Title: CYRIB, Family with sequence similarity 49 member B in Canis lupus

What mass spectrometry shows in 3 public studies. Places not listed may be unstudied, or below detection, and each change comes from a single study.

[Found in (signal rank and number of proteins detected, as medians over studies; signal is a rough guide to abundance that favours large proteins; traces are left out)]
* endothelial colony-forming cells: #1000 of 7200 (1 study)
* mammary tumor: #1400 of 2000 (1 study)

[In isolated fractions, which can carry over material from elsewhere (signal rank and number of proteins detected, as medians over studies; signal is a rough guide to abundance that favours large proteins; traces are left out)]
* jejunum, mucus: #640 of 3500 (1 study)
* duodenum, mucus: #790 of 3300 (1 study)
* ileum, mucus: #790 of 3100 (1 study)